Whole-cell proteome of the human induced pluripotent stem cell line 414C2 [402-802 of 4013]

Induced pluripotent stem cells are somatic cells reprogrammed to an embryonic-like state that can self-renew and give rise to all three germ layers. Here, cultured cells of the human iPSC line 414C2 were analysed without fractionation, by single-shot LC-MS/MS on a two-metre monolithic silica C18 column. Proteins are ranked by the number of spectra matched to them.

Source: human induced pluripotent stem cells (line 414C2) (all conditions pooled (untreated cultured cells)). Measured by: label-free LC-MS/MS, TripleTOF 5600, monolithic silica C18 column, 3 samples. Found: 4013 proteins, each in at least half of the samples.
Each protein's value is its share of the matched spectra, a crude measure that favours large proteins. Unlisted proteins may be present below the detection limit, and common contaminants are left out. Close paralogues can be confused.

gene name,accession,amount (%)
PSMA1,P25786,0.059
HNRNPUL1,Q9BUJ2,0.059
NES,P48681,0.059
EIF3L,Q9Y262,0.059
RPS5,P46782,0.059
HNRNPA0,Q13151,0.058
TPM1,P09493,0.058
NME2,P22392,0.058
CBX5,P45973,0.058
MAPRE1,Q15691,0.058
RPS11,P62280,0.058
UBE2I,P63279,0.058
SNRPD2,P62316,0.058
PSAP,P07602,0.058
RPL11,P62913,0.058
PSMD3,O43242,0.057
NAA15,Q9BXJ9,0.057
XRN2,Q9H0D6,0.057
MTA3,Q9BTC8,0.057
AP2A1,O95782,0.057
ACTR3,P61158,0.057
SNRNP70,P08621,0.057
HSPE1,P61604,0.057
CTNND1,O60716,0.056
THRAP3,Q9Y2W1,0.056
CSDE1,O75534,0.056
SMS,P52788,0.056
COPB2,P35606,0.056
KTN1,Q86UP2,0.056
POLD1,P28340,0.056
ESYT1,Q9BSJ8,0.056
DDX6,P26196,0.056
RPL15,P61313,0.056
CLIC1,O00299,0.055
RPL18A,Q02543,0.055
ANP32A,P39687,0.055
RTN4,Q9NQC3,0.055
ABCF1,Q8NE71,0.055
CKAP4,Q07065,0.055
NUP133,Q8WUM0,0.055
PRPS1,P60891,0.055
GNAI2,P04899,0.055
DDX46,Q7L014,0.055
CALU,O43852,0.055
NLN,Q9BYT8,0.054
KDM1A,O60341,0.054
PRMT5,O14744,0.054
DNM1L,O00429,0.054
PSMA4,P25789,0.054
PDHB,P11177,0.054
NCBP1,Q09161,0.054
KDM3B,Q7LBC6,0.054
XPOT,O43592,0.054
U2AF2,P26368,0.054
LONP1,P36776,0.054
RTCB,Q9Y3I0,0.054
YWHAB,P31946,0.054
CUL4B,Q13620,0.054
RANGAP1,P46060,0.054
VAT1,Q99536,0.053
SEPTIN7,Q16181,0.053
SEPTIN9,Q9UHD8,0.053
USO1,O60763,0.053
AFDN,P55196,0.053
PSMC6,P62333,0.052
SMC2,O95347,0.052
KPNA4,O00629,0.052
PFKP,Q01813,0.052
PCBP2,Q15366,0.052
MTREX,P42285,0.052
RPS16,P62249,0.052
PSMD12,O00232,0.052
GFPT1,Q06210,0.052
RAB7A,P51149,0.052
SAFB,Q15424,0.052
RPL8,P62917,0.052
RPL13A,P40429,0.051
STOML2,Q9UJZ1,0.051
PSMA6,P60900,0.051
RPL17,P18621,0.051
IDH2,P48735,0.051
FBL,P22087,0.051
FXR1,P51114,0.051
DSTN,P60981,0.051
RCN1,Q15293,0.051
UQCRC2,P22695,0.051
NIPSNAP1,Q9BPW8,0.051
DLD,P09622,0.051
KHDRBS1,Q07666,0.051
RPL10,P27635,0.05
GLO1,Q04760,0.05
HSD17B10,Q99714,0.05
RHOA,P61586,0.05
NUDC,Q9Y266,0.05
KIF5B,P33176,0.05
AKAP12,Q02952,0.05
CAPN1,P07384,0.05
ELAVL1,Q15717,0.05
NAMPT,P43490,0.05
RUVBL1,Q9Y265,0.05
OGA,O60502,0.05
ADH5,P11766,0.05
APEH,P13798,0.049
CYB5R3,P00387,0.049
RPLP2,P05387,0.049
AKR1A1,P14550,0.049
RPS18,P62269,0.049
PPIB,P23284,0.049
FUS,P35637,0.049
EIF3I,Q13347,0.049
RPS17,P08708,0.049
DDX42,Q86XP3,0.049
STMN1,P16949,0.049
BTF3,P20290,0.049
CNOT1,A5YKK6,0.049
PRKCSH,P14314,0.049
RBBP4,Q09028,0.049
FARSB,Q9NSD9,0.048
CBS,P35520,0.048
RPS15A,P62244,0.048
SRRT,Q9BXP5,0.048
VPS35,Q96QK1,0.048
PSMC5,P62195,0.048
PDHA1,P08559,0.048
DDOST,P39656,0.048
RBM39,Q14498,0.048
PDS5B,Q9NTI5,0.048
SEPHS1,P49903,0.048
GOT1,P17174,0.048
UBAP2L,Q14157,0.048
IPO4,Q8TEX9,0.048
RBM12,Q9NTZ6,0.048
ASNS,P08243,0.048
OLA1,Q9NTK5,0.048
IPO9,Q96P70,0.047
SAE1,Q9UBE0,0.047
CDC5L,Q99459,0.047
PLIN3,O60664,0.047
RAB1A,P62820,0.047
AK2,P54819,0.047
RPL23,P62829,0.047
TALDO1,P37837,0.047
ACO1,P21399,0.047
PRDX5,P30044,0.047
TCEA1,P23193,0.047
MAP1S,Q66K74,0.047
RTRAF,Q9Y224,0.047
TUBB2B,Q9BVA1,0.047
STAG2,Q8N3U4,0.047
TAGLN2,P37802,0.047
SON,P18583,0.047
SMCHD1,A6NHR9,0.047
NCAPD2,Q15021,0.047
CYP2S1,Q96SQ9,0.046
DNMT1,P26358,0.046
EIF5B,O60841,0.046
MFGE8,Q08431,0.046
ACAT2,Q9BWD1,0.046
CDK1,P06493,0.046
PPA1,Q15181,0.046
HMGCS1,Q01581,0.046
PREP,P48147,0.046
POR,P16435,0.046
RPS27A,P62979,0.045
ALDH2,P05091,0.045
RPS6,P62753,0.045
RBM25,P49756,0.045
SRP72,O76094,0.045
CTPS2,Q9NRF8,0.045
RPS13,P62277,0.045
TCERG1,O14776,0.045
FANCI,Q9NVI1,0.045
CRYZ,Q08257,0.045
EEF1B2,P24534,0.045
DNMT3A,Q9Y6K1,0.045
RCN2,Q14257,0.045
XPO7,Q9UIA9,0.045
NSUN2,Q08J23,0.045
CTPS1,P17812,0.044
RRM1,P23921,0.044
UTP20,O75691,0.044
BUB3,O43684,0.044
PDLIM1,O00151,0.044
FDFT1,P37268,0.044
ADD1,P35611,0.044
GLUD1,P00367,0.044
EIF2S1,P05198,0.044
ACOT7,O00154,0.044
CAPZB,P47756,0.044
KIF11,P52732,0.044
ATXN10,Q9UBB4,0.044
TXNL1,O43396,0.044
ATP5PB,P24539,0.043
DPP3,Q9NY33,0.043
PSMB1,P20618,0.043
LARP1,Q6PKG0,0.043
NDUFS1,P28331,0.043
MYL12A,P19105,0.043
SARS1,P49591,0.043
GSN,P06396,0.043
CAPRIN1,Q14444,0.043
PSMD7,P51665,0.043
SF1,Q15637,0.043
RPL23A,P62750,0.043
DIAPH1,O60610,0.043
LAP3,P28838,0.043
PRPF6,O94906,0.043
SNRPD1,P62314,0.043
YWHAH,Q04917,0.043
OPA1,O60313,0.043
DCTN2,Q13561,0.042
IARS2,Q9NSE4,0.042
UBE2L3,P68036,0.042
RPL18,Q07020,0.042
POLR2A,P24928,0.042
DSP,P15924,0.042
PGM1,P36871,0.042
BASP1,P80723,0.042
SMC4,Q9NTJ3,0.042
HNRNPAB,Q99729,0.042
SALL4,Q9UJQ4,0.042
CEBPZ,Q03701,0.041
SART3,Q15020,0.041
RPS10,P46783,0.041
EIF3D,O15371,0.041
DYNC1LI1,Q9Y6G9,0.041
PLAA,Q9Y263,0.041
UBE2K,P61086,0.041
RAD50,Q92878,0.041
MAT2A,P31153,0.041
ISYNA1,Q9NPH2,0.041
SYMPK,Q92797,0.041
NAP1L4,Q99733,0.041
SFXN1,Q9H9B4,0.041
OTUB1,Q96FW1,0.041
TXNDC5,Q8NBS9,0.041
USP14,P54578,0.041
PYGB,P11216,0.041
RBM4,Q9BWF3,0.041
ADSS2,P30520,0.041
IGF2BP2,Q9Y6M1,0.041
SUGT1,Q9Y2Z0,0.041
HSD17B12,Q53GQ0,0.041
MYL6,P60660,0.041
ACSL3,O95573,0.04
USP39,Q53GS9,0.04
CTTN,Q14247,0.04
AP1B1,Q10567,0.04
DKC1,O60832,0.04
PLCB3,Q01970,0.04
GLRX3,O76003,0.04
TUBB4B,P68371,0.04
CAPZA2,P47755,0.04
TBCD,Q9BTW9,0.04
EIF4H,Q15056,0.04
EIF6,P56537,0.04
COPG1,Q9Y678,0.04
HNRNPDL,O14979,0.04
SRP14,P37108,0.04
EIF4B,P23588,0.04
ATP6V1A,P38606,0.04
U2SURP,O15042,0.04
TRA2B,P62995,0.04
WDR12,Q9GZL7,0.04
BZW1,Q7L1Q6,0.039
SLC16A1,P53985,0.039
MARCKS,P29966,0.039
CACYBP,Q9HB71,0.039
KARS1,Q15046,0.039
FKBP3,Q00688,0.039
DDX19A,Q9NUU7,0.039
FKBP8,Q14318,0.039
EIF3M,Q7L2H7,0.039
PSME1,Q06323,0.039
SEPTIN2,Q15019,0.039
SRSF3,P84103,0.039
PSMA5,P28066,0.039
RDX,P35241,0.039
SRP68,Q9UHB9,0.039
GNPDA1,P46926,0.039
RPS19,P39019,0.039
RPS14,P62263,0.039
ETFA,P13804,0.039
PSMA2,P25787,0.039
ADSL,P30566,0.039
ME2,P23368,0.038
PSME3,P61289,0.038
STK26,Q9P289,0.038
CORO1C,Q9ULV4,0.038
RAB11B,Q15907,0.038
PPAT,Q06203,0.038
ATP5PO,P48047,0.038
CALD1,Q05682,0.038
TNKS1BP1,Q9C0C2,0.038
ECHS1,P30084,0.038
RAD23B,P54727,0.038
PELP1,Q8IZL8,0.038
FERMT2,Q96AC1,0.038
ALDOC,P09972,0.038
CBX3,Q13185,0.038
VDAC3,Q9Y277,0.038
PTGES3,Q15185,0.038
LRRC40,Q9H9A6,0.038
PPP2CB,P62714,0.038
NHERF1,O14745,0.037
SNRPA1,P09661,0.037
TARDBP,Q13148,0.037
RPL38,P63173,0.037
NUP160,Q12769,0.037
NPC2,P61916,0.037
RANBP1,P43487,0.037
CDC42,P60953,0.037
EML4,Q9HC35,0.037
MMS19,Q96T76,0.037
PFKM,P08237,0.037
NDUFS3,O75489,0.037
NAP1L1,P55209,0.037
CUTA,O60888,0.037
PSMB2,P49721,0.037
ARCN1,P48444,0.037
ARID3B,Q8IVW6,0.037
USP11,P51784,0.037
CPNE1,Q99829,0.037
EPB41L2,O43491,0.037
HPRT1,P00492,0.037
SRSF10,O75494,0.037
COPE,O14579,0.037
OGDH,Q02218,0.037
ZMYM2,Q9UBW7,0.037
PNN,Q9H307,0.036
FUBP3,Q96I24,0.036
PNP,P00491,0.036
LRRC59,Q96AG4,0.036
PAFAH1B1,P43034,0.036
SRI,P30626,0.036
KPNA6,O60684,0.036
UBE2N,P61088,0.036
PSMA3,P25788,0.036
PSME2,Q9UL46,0.036
HDGF,P51858,0.036
HNRNPLL,Q8WVV9,0.036
TNPO3,Q9Y5L0,0.036
EPPK1,P58107,0.036
ALYREF,Q86V81,0.036
SRSF7,Q16629,0.036
PDS5A,Q29RF7,0.036
ACTL6A,O96019,0.035
ENO2,P09104,0.035
NUP107,P57740,0.035
PAFAH1B3,Q15102,0.035
COTL1,Q14019,0.035
FH,P07954,0.035
SLC25A3,Q00325,0.035
CSNK2A1,P68400,0.035
PPM1G,O15355,0.035
CAPZA1,P52907,0.035
NLRP2,Q9NX02,0.035
COPS4,Q9BT78,0.035
NT5DC1,Q5TFE4,0.035
ATP6V1B2,P21281,0.035
ATP5F1D,P30049,0.035
ATP5PD,O75947,0.034
TJP2,Q9UDY2,0.034
PSMB5,P28074,0.034
ACAA2,P42765,0.034
HACD3,Q9P035,0.034
RPL30,P62888,0.034
PCK2,Q16822,0.034
EIF4G2,P78344,0.034
USP10,Q14694,0.034
PSMD8,P48556,0.034
DRG1,Q9Y295,0.034
G6PD,P11413,0.034
BAZ1B,Q9UIG0,0.034
CPSF2,Q9P2I0,0.034
PSPC1,Q8WXF1,0.034
DDX50,Q9BQ39,0.034
ALDH9A1,P49189,0.034
MTHFD1L,Q6UB35,0.034
ERP44,Q9BS26,0.034
UBR5,O95071,0.034
CARS1,P49589,0.034
SDHA,P31040,0.034
HAT1,O14929,0.034
STAT1,P42224,0.034
RPL24,P83731,0.034
AP3D1,O14617,0.034
SRSF9,Q13242,0.034
ENAH,Q8N8S7,0.034
PODXL,O00592,0.034
ACTR1A,P61163,0.033
TXN,P10599,0.033
EIF3H,O15372,0.033
THOC2,Q8NI27,0.033
NOLC1,Q14978,0.033
ARHGAP1,Q07960,0.033
UBTF,P17480,0.033
ALDH4A1,P30038,0.033
DNM2,P50570,0.033
PRPF40A,O75400,0.033
PRDX3,P30048,0.033